Liver metabolite changes in mice 24 hours after a single 5% carbon tetrachloride injection

After a series of olive oil injections, mice received one intraperitoneal dose of 5% carbon tetrachloride (CCl4), and their livers were compared with those of mice given only olive oil. CCl4 is bioactivated by hepatic cytochrome P450 2E1 into a reactive radical that causes centrilobular necrosis, a standard model of acute liver injury. Livers were harvested 24 h after the dose for targeted negative-mode LC-MS/MS.

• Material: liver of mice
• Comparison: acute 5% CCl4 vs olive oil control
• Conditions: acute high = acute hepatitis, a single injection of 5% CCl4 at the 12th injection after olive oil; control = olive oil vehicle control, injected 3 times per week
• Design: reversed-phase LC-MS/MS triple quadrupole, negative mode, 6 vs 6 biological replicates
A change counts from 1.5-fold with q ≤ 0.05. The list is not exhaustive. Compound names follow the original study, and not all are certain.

Of 27 compounds tested, 5 were higher and 1 lower in “acute high” than in “control”.

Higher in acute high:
molecule,factor,consistent replicates
Citraconic acid,8.6-fold,6/6
Allantoin,3.8-fold,6/6
Malic acid,3.4-fold,6/6
Isocitric acid,2.8-fold,6/6
Citric acid,2.6-fold,6/6

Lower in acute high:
name,factor,consistent replicates
Uridine,1.6-fold,5/6

Allantoin rises nearly fourfold; in mice it is the end product of purine breakdown through uric acid, which fits increased purine turnover in injured liver. Citrate, isocitrate and malate rise between about 2.5- and 3.5-fold, while uridine is modestly lower.